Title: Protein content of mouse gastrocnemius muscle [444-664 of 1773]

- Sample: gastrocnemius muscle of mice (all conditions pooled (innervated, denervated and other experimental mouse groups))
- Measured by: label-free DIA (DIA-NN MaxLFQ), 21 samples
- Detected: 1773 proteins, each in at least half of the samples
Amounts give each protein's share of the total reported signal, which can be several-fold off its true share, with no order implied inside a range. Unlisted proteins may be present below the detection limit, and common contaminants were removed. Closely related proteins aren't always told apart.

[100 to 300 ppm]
- Acot13
- Acsl1
- Actn1
- Adipoq
- Akr7a2
- Apoo
- Atic
- Atp1a2
- C1qbp
- Camk2a
- Capn1
- Cavin2
- Cavin4
- Ccdc124
- Cct8
- Cdh13
- Col15a1
- Coq8a
- Cox5b
- Ctbp1
- Dars1
- Dpep1
- Dpysl2
- G3bp1
- Gart
- Gnb2
- Gsn
- Hsp90aa1
- Hspa9
- Hspg2
- Idh1
- Igkc
- Kyat1
- Lamb1
- Mapk12
- Mat2a
- Ndufa13
- Ndufa7
- Ndufb7
- Nt5c3a
- Oat
- Pa2g4
- Pfn2
- Phkb
- Ppp3ca
- Prdx2
- Psma3
- Psma5
- Psmb4
- Psmc4
- Psmd1
- Pzp
- Rab2a
- Rpl12
- Rpl17
- Rps15a
- Rps18
- S100a10
- Skp1
- Sptb
- Stac3
- Synpo2
- Tnnc1
- Trim54
- Tuba8

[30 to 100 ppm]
- Actn4
- Adh5
- Adprhl1
- Aifm1
- Angptl7
- Arhgdia
- Art3
- Atad1
- Atp6v1a
- Bpgm
- Bphl
- Bpnt1
- C3
- Cacnb1
- Calu
- Capn2
- Capns1
- Cct6a
- Cd36
- Clip1
- Cltc
- Cmpk1
- Col4a1
- Col6a6
- Cops2
- Cops4
- Coq6
- Coq7
- Cox7c
- Crk
- Crkl
- Csde1
- Cst3
- Cstb
- Ddb1
- Ddx1
- Ddx3x
- Dhrs7c
- Dnaja2
- Dnm1l
- Dstn
- Dusp23
- Dusp29
- Dysf
- Eef1d
- Eif3a
- Eif4a2
- Eif4e3
- Eml2
- Epdr1
- Eprs1
- Fahd1
- Fkbp4
- Fnta
- Gars1
- Gbe1
- Gdi1
- Glrx3
- Glud1
- Gpx4
- Gstm5
- Hagh
- Hibadh
- Hibch
- Hnrnpa3
- Hnrnpk
- Hsp90b1
- Itpa
- Jph1
- Lancl1
- Lap3
- Lmnb1
- Lonp1
- Lrba
- Lta4h
- Mapk1
- Mapt
- Mavs
- Mpi
- Msn
- Mtch2
- Myh9
- Mypn
- Nampt
- Naxd
- Ndufa5
- Ndufb10
- Ndufb3
- Ndufb8
- Nefh
- Nit2
- Nqo1
- Nrap
- Orm1
- Oxsr1
- Pafah1b1
- Pakap
- Pc
- Pcca
- Pdlim1
- Pdp1
- Pitpna
- Ppa1
- Ppib
- Ppp1ca
- Ppp2r2a
- Prkaa2
- Psmb1
- Psmb3
- Psmb7
- Psmc3
- Psmd12
- Psmd13
- Psmd3
- Psme2
- Pygl
- Rab10
- Rab11b
- Rab21
- Rac1
- Rnh1
- Rpl21
- Rpl3
- Rpl5
- Rpl7
- Rplp2
- Rps11
- Rps13
- Rps19
- Rps3a
- Rps4x
- RTRAF
- Samm50
- Selenbp1
- Serbp1
- Serpina1b
- Serpina1e
- Serpinb1a
- Serpinc1
- Sgcb
- Sgcg
- Sirt2
- Snta1
- Stip1
- Syncrip
- Synpo2l
- Sypl2
- Thbs4
- Tst
- Txnl1
- Ube2k
- Ube2l3
- Ube2v2
- Usp14
- Wdr1
- Xirp2